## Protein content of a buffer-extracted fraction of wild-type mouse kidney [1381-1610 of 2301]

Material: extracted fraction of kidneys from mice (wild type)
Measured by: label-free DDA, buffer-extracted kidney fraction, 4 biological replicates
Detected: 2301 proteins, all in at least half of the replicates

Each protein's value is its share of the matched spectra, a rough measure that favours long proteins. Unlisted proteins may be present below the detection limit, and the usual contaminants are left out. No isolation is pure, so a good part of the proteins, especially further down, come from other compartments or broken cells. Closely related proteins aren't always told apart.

| symbol | description | abundance (ppm) | seen in |
| --- | --- | --- | --- |
| Pigt | GPI-anchor transamidase component PIGT | 140 | 4/4 |
| Ywhaq | 14-3-3 protein theta | 140 | 4/4 |
| Rragd/Rragc | Ras-related GTP-binding protein D | 140 | 4/4 |
| Camk2d | calcium/calmodulin-dependent protein kinase | 140 | 4/4 |
| Srsf5 | Serine/arginine-rich splicing factor 5 | 140 | 4/4 |
| Ush1c | Harmonin | 140 | 4/4 |
| Synj2bp | Synaptojanin-2-binding protein | 140 | 4/4 |
| Pigs | GPI-anchor transamidase component PIGS | 140 | 4/4 |
| Epb41l2 | Band 4.1-like protein 2 | 140 | 4/4 |
| Akr1e2 | 1,5-anhydro-D-fructose reductase | 140 | 4/4 |
| Tagln | Transgelin | 140 | 4/4 |
| Usp5 | Ubiquitin carboxyl-terminal hydrolase 5 | 140 | 4/4 |
| Rpl38 | Large ribosomal subunit protein eL38 | 140 | 4/4 |
| Phgdh | D-3-phosphoglycerate dehydrogenase | 140 | 4/4 |
| Lamtor1 | Ragulator complex protein LAMTOR1 | 140 | 4/4 |
| Cdipt | CDP-diacylglycerol--inositol 3-phosphatidyltransferase | 140 | 4/4 |
| Psma4 | Proteasome subunit alpha type-4 | 140 | 4/4 |
| Plod1 | Procollagen-lysine,2-oxoglutarate 5-dioxygenase 1 | 140 | 4/4 |
| Atp6v0d2 | V-type proton ATPase subunit d 2 | 140 | 4/4 |
| Mmaa | Methylmalonic aciduria type A homolog, mitochondrial | 140 | 3/4 |
| Igf2r | Cation-independent mannose-6-phosphate receptor | 140 | 4/4 |
| Mrpl47 | Large ribosomal subunit protein uL29m | 140 | 4/4 |
| Eef1b | Elongation factor 1-beta | 140 | 4/4 |
| Hdhd3 | Haloacid dehalogenase-like hydrolase domain-containing protein 3 | 140 | 4/4 |
| Slc35a4 | Solute carrier family 35, member A4 | 140 | 4/4 |
| Rpl34 | Large ribosomal subunit protein eL34 | 140 | 4/4 |
| Emb | Embigin | 140 | 4/4 |
| Nap1l1 | Nucleosome assembly protein 1-like 1 | 140 | 4/4 |
| Gstt1 | Glutathione S-transferase theta-1 | 140 | 4/4 |
| Nap1l4 | Nucleosome assembly protein 1-like 4 | 140 | 4/4 |
| Actr1b | Beta-centractin | 140 | 4/4 |
| Eloc | Elongin-C | 140 | 4/4 |
| Rab17 | Ras-related protein Rab-17 | 140 | 4/4 |
| Ywhah | 14-3-3 protein eta | 140 | 4/4 |
| Fubp3 | Far upstream element (FUSE) binding protein 3 | 140 | 4/4 |
| Strap | Serine-threonine kinase receptor-associated protein | 140 | 4/4 |
| Macf1 | Actin cross-linking family 7 | 140 | 4/4 |
| Naalad2 | N-acetylated-alpha-linked acidic dipeptidase 2 | 140 | 4/4 |
| Yars2 | Tyrosine--tRNA ligase, mitochondrial | 140 | 3/4 |
| Ddc | Aromatic-L-amino-acid decarboxylase | 140 | 4/4 |
| Hspg2 | Basement membrane-specific heparan sulfate proteoglycan core protein | 140 | 4/4 |
| Ctsz | Cathepsin Z | 140 | 4/4 |
| Rap1b | Ras-related protein Rap-1b | 140 | 4/4 |
| Rps10 | Small ribosomal subunit protein eS10 | 140 | 4/4 |
| Rcc1 | Regulator of chromosome condensation | 140 | 4/4 |
| Arcn1 | Coatomer subunit delta | 140 | 4/4 |
| Mrps5 | Small ribosomal subunit protein uS5m | 140 | 4/4 |
| Lclat1 | Lysocardiolipin acyltransferase 1 | 140 | 4/4 |
| Scamp2 | Secretory carrier-associated membrane protein 2 | 140 | 4/4 |
| Psmd7 | 26S proteasome non-ATPase regulatory subunit 7 | 140 | 4/4 |
| Serpinc1 | Antithrombin-III | 140 | 4/4 |
| Galm | Galactose mutarotase | 140 | 4/4 |
| Uqcrh | Cytochrome b-c1 complex subunit 6, mitochondrial | 140 | 4/4 |
| Ndufa3 | NADH dehydrogenase [ubiquinone] 1 alpha subcomplex subunit 3 | 140 | 4/4 |
| Prpf4 | U4/U6 small nuclear ribonucleoprotein Prp4 | 140 | 4/4 |
| Cyp2d22 | Cytochrome P450 | 140 | 4/4 |
| Dync1li1 | Cytoplasmic dynein 1 light intermediate chain 1 | 140 | 4/4 |
| Capn1 | Calpain-1 catalytic subunit | 140 | 4/4 |
| Stom | Stomatin | 140 | 4/4 |
| Nat8f7/Nat8f3 | N-acetyltransferase family 8 member 7 | 140 | 4/4 |
| Psmd2 | 26S proteasome non-ATPase regulatory subunit 2 | 140 | 4/4 |
| Ca4 | Carbonic anhydrase 4 | 140 | 3/4 |
| Psmb4 | Proteasome subunit beta type-4 | 140 | 4/4 |
| Tex264 | Testis-expressed protein 264 homolog | 140 | 4/4 |
| Ssr1 | Translocon-associated protein subunit alpha | 140 | 4/4 |
| Ftl1 | Ferritin light chain 1 | 140 | 4/4 |
| Sec11a | Signal peptidase complex catalytic subunit SEC11A | 140 | 4/4 |
| Metap1 | Methionine aminopeptidase 1 | 140 | 4/4 |
| Csnk2b | Casein kinase II subunit beta | 140 | 4/4 |
| Alcam | CD166 antigen | 140 | 3/4 |
| Snx6 | Sorting nexin-6 | 140 | 3/4 |
| Nln | Neurolysin, mitochondrial | 140 | 4/4 |
| Cpd | Carboxypeptidase D | 140 | 4/4 |
| Ube2l3 | Ubiquitin-conjugating enzyme E2 L3 | 140 | 4/4 |
| Atl2 | Atlastin-2 | 140 | 4/4 |
| Plekha7 | Pleckstrin homology domain-containing family A member 7 | 140 | 4/4 |
| Ndufaf6 | NADH dehydrogenase (ubiquinone) complex I, assembly factor 6 | 140 | 3/4 |
| Lrrc8d | Volume-regulated anion channel subunit LRRC8D | 140 | 4/4 |
| Sdf2 | Stromal cell-derived factor 2 | 140 | 4/4 |
| Psma8/Psma7 | Proteasome subunit alpha type-8 | 140 | 4/4 |
| Glo1 | Lactoylglutathione lyase | 140 | 4/4 |
| Slc34a3 | Sodium-dependent phosphate transport protein 2C | 140 | 4/4 |
| Fam20b | Glycosaminoglycan xylosylkinase | 140 | 4/4 |
| Sirt5 | NAD-dependent protein deacylase sirtuin-5, mitochondrial | 140 | 4/4 |
| Cops2 | COP9 signalosome complex subunit 2 | 140 | 4/4 |
| Cltb | Clathrin light chain B | 140 | 4/4 |
| Far1 | Fatty acyl-CoA reductase 1 | 140 | 4/4 |
| Cope | Coatomer subunit epsilon | 140 | 4/4 |
| Man2b1 | Lysosomal alpha-mannosidase | 140 | 4/4 |
| Rnpep | Aminopeptidase B | 140 | 4/4 |
| Ufsp2 | Ufm1-specific protease 2 | 140 | 4/4 |
| Syne2 | Spectrin repeat containing, nuclear envelope 2 | 140 | 4/4 |
| Psmd13 | 26S proteasome non-ATPase regulatory subunit 13 | 140 | 4/4 |
| Coa7 | Cytochrome c oxidase assembly factor 7 | 140 | 4/4 |
| Fkbp9 | Peptidyl-prolyl cis-trans isomerase FKBP9 | 140 | 3/4 |
| Prkca/Prkcg/Prkcb | Protein kinase C alpha type | 140 | 4/4 |
| Thoc1 | THO complex subunit 1 | 140 | 4/4 |
| Cd38 | ADP-ribosyl cyclase/cyclic ADP-ribose hydrolase 1 | 140 | 4/4 |
| Rdh10 | Retinol dehydrogenase 10 | 140 | 4/4 |
| Agpat3 | 1-acyl-sn-glycerol-3-phosphate acyltransferase gamma | 140 | 4/4 |
| Tmem43 | Transmembrane protein 43 | 140 | 3/4 |
| Rsu1 | Ras suppressor protein 1 | 140 | 4/4 |
| Hck/Lyn | Tyrosine-protein kinase HCK | 140 | 4/4 |
| Oplah | 5-oxoprolinase | 140 | 4/4 |
| Cyp2s1 | Cytochrome P450 2S1 | 140 | 4/4 |
| Safb/Safb2 | Scaffold attachment factor B1 | 140 | 4/4 |
| Rnh1 | Ribonuclease inhibitor | 120 | 4/4 |
| Rbm25 | RNA-binding protein 25 | 120 | 4/4 |
| Gpd1l | Glycerol-3-phosphate dehydrogenase 1-like protein | 120 | 4/4 |
| Krt8 | Keratin, type II cytoskeletal 8 | 120 | 4/4 |
| Coro6/Coro1c | Coronin-6 | 120 | 4/4 |
| Slc2a5 | Solute carrier family 2, facilitated glucose transporter member 5 | 120 | 3/4 |
| Tmem147 | BOS complex subunit TMEM147 | 120 | 4/4 |
| Eng | Endoglin | 120 | 4/4 |
| Nckap1 | Nck-associated protein 1 | 120 | 4/4 |
| Tamm41 | Phosphatidate cytidylyltransferase, mitochondrial | 120 | 4/4 |
| Lpgat1 | Acyl-CoA:lysophosphatidylglycerol acyltransferase 1 | 120 | 4/4 |
| Sntb2 | Beta-2-syntrophin | 120 | 4/4 |
| Cst3 | Cystatin-C | 120 | 4/4 |
| Baiap2 | BAR/IMD domain-containing adapter protein 2 | 120 | 4/4 |
| Gstm2/Gstm4 | Glutathione S-transferase Mu 2 | 120 | 4/4 |
| Srp9 | Signal recognition particle 9 kDa protein | 120 | 4/4 |
| Mmab | Corrinoid adenosyltransferase MMAB | 120 | 4/4 |
| Rab4b | Ras-related protein Rab-4B | 120 | 4/4 |
| Mt-Cyb | Cytochrome b | 120 | 4/4 |
| Slc29a1 | Equilibrative nucleoside transporter 1 | 120 | 3/4 |
| Ctsf | Cathepsin F | 120 | 4/4 |
| Ndufaf7 | Protein arginine methyltransferase NDUFAF7, mitochondrial | 120 | 4/4 |
| Sorl1 | Sortilin-related receptor | 120 | 4/4 |
| Mrpl1 | Large ribosomal subunit protein uL1m | 120 | 4/4 |
| Htra4/Htra2 | Serine protease HTRA4 | 120 | 4/4 |
| Rae1 | mRNA export factor | 120 | 4/4 |
| Septin11/Septin6 | Septin-11 | 120 | 4/4 |
| Sf3a3 | Splicing factor 3A subunit 3 | 120 | 4/4 |
| Cd47 | Leukocyte surface antigen CD47 | 120 | 4/4 |
| Psma1 | Proteasome subunit alpha type-1 | 120 | 4/4 |
| Pcbp2 | Poly(rC) binding protein 2 | 120 | 4/4 |
| Mrps18b | Small ribosomal subunit protein mS40 | 120 | 4/4 |
| Slc16a10 | Monocarboxylate transporter 10 | 120 | 4/4 |
| Cyb5r1 | NADH-cytochrome b5 reductase 1 | 120 | 4/4 |
| Osbpl6/Osbpl3 | Oxysterol-binding protein-related protein 6 | 120 | 4/4 |
| Vmp1 | Vacuole membrane protein 1 | 120 | 4/4 |
| Acot7 | Cytosolic acyl coenzyme A thioester hydrolase | 120 | 4/4 |
| Kng1 | Kininogen-1 | 120 | 4/4 |
| Srsf2 | Serine/arginine-rich splicing factor 2 | 120 | 4/4 |
| Surf1 | Surfeit locus protein 1 | 120 | 4/4 |
| Ilf3 | Interleukin enhancer binding factor 3 | 120 | 4/4 |
| Hsd3b6/Hsd3b2 | 3 beta-hydroxysteroid dehydrogenase/Delta 5-->4-isomerase type 6 | 120 | 4/4 |
| Ssb | Lupus La protein homolog | 120 | 4/4 |
| Iars1 | Isoleucine--tRNA ligase, cytoplasmic | 120 | 4/4 |
| Atox1 | Copper transport protein ATOX1 | 120 | 4/4 |
| Fastkd2 | FAST kinase domain-containing protein 2, mitochondrial | 120 | 4/4 |
| Eif4a3 | Eukaryotic initiation factor 4A-III | 120 | 4/4 |
| Tor1aip1 | Torsin-1A-interacting protein 1 | 120 | 4/4 |
| Snx5 | Sorting nexin-5 | 120 | 4/4 |
| Blvra | Biliverdin reductase A | 120 | 4/4 |
| Lamtor3 | Ragulator complex protein LAMTOR3 | 120 | 4/4 |
| Ehd3 | EH domain-containing protein 3 | 120 | 4/4 |
| Cops4 | COP9 signalosome complex subunit 4 | 120 | 4/4 |
| Fmo5 | Flavin-containing monooxygenase 5 | 120 | 4/4 |
| Rbm8a | RNA-binding protein 8A | 120 | 4/4 |
| Igf1r | Insulin-like growth factor 1 receptor | 120 | 4/4 |
| Stx12 | Syntaxin-12 | 120 | 4/4 |
| Casr | Extracellular calcium-sensing receptor | 120 | 4/4 |
| Dnaja2 | DnaJ homolog subfamily A member 2 | 120 | 4/4 |
| Cavin1 | Caveolae-associated protein 1 | 120 | 4/4 |
| Eef1d | Elongation factor 1-delta | 120 | 4/4 |
| Cryab | Alpha-crystallin B chain | 120 | 4/4 |
| Patj | InaD-like protein | 120 | 3/4 |
| Icam2 | Intercellular adhesion molecule 2 | 120 | 4/4 |
| Ykt6 | Synaptobrevin homolog YKT6 | 120 | 4/4 |
| Nucb2 | Nucleobindin-2 | 120 | 4/4 |
| Pycr2/Pycr1 | Pyrroline-5-carboxylate reductase 2 | 120 | 4/4 |
| Pgls | 6-phosphogluconolactonase | 120 | 4/4 |
| Timp3 | Metalloproteinase inhibitor 3 | 110 | 4/4 |
| Tcn2 | Transcobalamin-2 | 110 | 4/4 |
| Psmc5 | 26S proteasome regulatory subunit 8 | 110 | 3/4 |
| Vwa5a | von Willebrand factor A domain-containing protein 5A | 110 | 4/4 |
| Mrpl42 | Large ribosomal subunit protein mL42 | 110 | 4/4 |
| Tacstd2 | Tumor-associated calcium signal transducer 2 | 110 | 4/4 |
| Eps8 | Epidermal growth factor receptor kinase substrate 8 | 110 | 3/4 |
| Gipc2 | PDZ domain-containing protein GIPC2 | 110 | 4/4 |
| Lrrc1 | Leucine-rich repeat-containing protein 1 | 110 | 3/4 |
| Slc44a2 | Choline transporter-like protein 2 | 110 | 4/4 |
| Ca5b | Carbonic anhydrase 5B, mitochondrial | 110 | 4/4 |
| Nup133 | Nuclear pore complex protein Nup133 | 110 | 4/4 |
| Ppt1 | Palmitoyl-protein thioesterase 1 | 110 | 4/4 |
| Scpep1 | Retinoid-inducible serine carboxypeptidase | 110 | 4/4 |
| Cpq | Carboxypeptidase Q | 110 | 4/4 |
| Eif2s3x/Eif2s3y | Eukaryotic translation initiation factor 2 subunit 3, X-linked | 110 | 4/4 |
| Ptprf | Receptor-type tyrosine-protein phosphatase F | 110 | 4/4 |
| Ugt3a1 | UDP-glucuronosyltransferase 3A1 | 110 | 4/4 |
| Card19 | Caspase recruitment domain-containing protein 19 | 110 | 4/4 |
| Arl8b | ADP-ribosylation factor-like protein 8B | 110 | 4/4 |
| Mrpl12 | Large ribosomal subunit protein bL12m | 110 | 4/4 |
| Inmt | Indolethylamine N-methyltransferase | 110 | 4/4 |
| Arpc4 | Actin-related protein 2/3 complex subunit 4 | 110 | 4/4 |
| Nop58 | Nucleolar protein 58 | 110 | 4/4 |
| Mpdu1 | Mannose-P-dolichol utilization defect 1 protein | 110 | 4/4 |
| Tmppe | Transmembrane protein with metallophosphoesterase domain | 110 | 4/4 |
| Rab8a | Ras-related protein Rab-8A | 110 | 4/4 |
| Ptdss2 | Phosphatidylserine synthase 2 | 110 | 4/4 |
| Sypl | Synaptophysin-like protein | 110 | 4/4 |
| Slc25a19 | Mitochondrial thiamine pyrophosphate carrier | 110 | 4/4 |
| Hint1 | Adenosine 5'-monophosphoramidase HINT1 | 110 | 4/4 |
| Lgals3 | Galectin-3 | 110 | 4/4 |
| Capns1/Capns2 | Calpain small subunit 1 | 110 | 4/4 |
| Ube2m | NEDD8-conjugating enzyme Ubc12 | 110 | 4/4 |
| Ndufa4 | Cytochrome c oxidase subunit NDUFA4 | 110 | 4/4 |
| Endod1 | Endonuclease domain-containing 1 protein | 110 | 4/4 |
| Parl | Presenilin-associated rhomboid-like protein, mitochondrial | 110 | 4/4 |
| Mrpl17 | Large ribosomal subunit protein bL17m | 110 | 4/4 |
| Mrps24 | Small ribosomal subunit protein uS3m | 110 | 4/4 |
| Fis1 | Mitochondrial fission 1 protein | 110 | 4/4 |
| Trpv4 | Transient receptor potential cation channel subfamily V member 4 | 110 | 4/4 |
| Myl12a | Myosin, light chain 12A, regulatory, non-sarcomeric | 110 | 4/4 |
| Prkag1 | 5'-AMP-activated protein kinase subunit gamma-1 | 110 | 4/4 |
| Syngr2 | Synaptogyrin-2 | 110 | 4/4 |
| Derl1 | Derlin-1 | 110 | 4/4 |
| Aga | N(4)-(beta-N-acetylglucosaminyl)-L-asparaginase | 110 | 4/4 |
| Mrpl55 | Large ribosomal subunit protein mL55 | 110 | 4/4 |
| Mrc2 | C-type mannose receptor 2 | 110 | 3/4 |
| Ptrh2 | Peptidyl-tRNA hydrolase 2, mitochondrial | 110 | 4/4 |
| Mrps26 | Small ribosomal subunit protein mS26 | 110 | 4/4 |
| Adpgk | ADP-dependent glucokinase | 110 | 3/4 |
| Ptges3 | Prostaglandin E synthase 3 | 110 | 4/4 |
| Ak1 | Adenylate kinase isoenzyme 1 | 110 | 4/4 |
| Rpl13a | Large ribosomal subunit protein uL13 | 110 | 4/4 |
| Pigu | GPI-anchor transamidase component PIGU | 110 | 4/4 |
| Celf1/Celf2 | CUGBP Elav-like family member 1 | 110 | 4/4 |